## LOC_Os11g07922, Os11g0181700 protein, Oryza sativa

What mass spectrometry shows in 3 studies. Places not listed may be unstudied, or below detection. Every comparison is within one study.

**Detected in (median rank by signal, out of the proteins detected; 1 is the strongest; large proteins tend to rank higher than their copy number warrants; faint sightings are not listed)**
leaf (Oryza sativa with Magnaporthe oryzae)	rank 360 of 2300 (1 study)
leaf	rank 950 of 4500 (2 studies, 390 to 1500)
anther	rank 1100 of 1600 (1 study)